## Acetohydroxy-acid reductoisomerase (CHLRE_10g434750v5) in Chlamydomonas reinhardtii

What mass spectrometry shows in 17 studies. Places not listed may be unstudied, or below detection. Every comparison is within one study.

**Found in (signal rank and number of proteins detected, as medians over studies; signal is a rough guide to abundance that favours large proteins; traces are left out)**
- cultured cells — #96 of 2600 (12 studies, middle half 80 to 130)

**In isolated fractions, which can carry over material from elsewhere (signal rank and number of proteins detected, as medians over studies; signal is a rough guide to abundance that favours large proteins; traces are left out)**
- cultured cells, membranes — #33 of 1800 (1 study)
- cultured cells, thylakoids — #80 of 2200 (1 study)
- cilia — #65 of 1100 (1 study)
- cultured cells, thylakoid membranes — #380 of 1300 (1 study)

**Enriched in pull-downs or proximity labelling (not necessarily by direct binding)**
- uL5c-HA pull-down vs untagged control, both after 15 min at 40 °C [anti-HA pull-downs of plastid ribosomes (uL5c-HA) from Chlamydomonas reinhardtii CC-1690 cells vs anti-HA pull-downs from Chlamydomonas reinhardtii CC-1690 cells without HA-tagged protein]: 6.3x (n=3)
- uL5c-HA pull-down vs untagged control, both after 180 min at 40 °C [anti-HA pull-downs of plastid ribosomes (uL5c-HA) from Chlamydomonas reinhardtii CC-1690 cells vs anti-HA pull-downs from Chlamydomonas reinhardtii CC-1690 cells without HA-tagged protein]: 23x (n=3)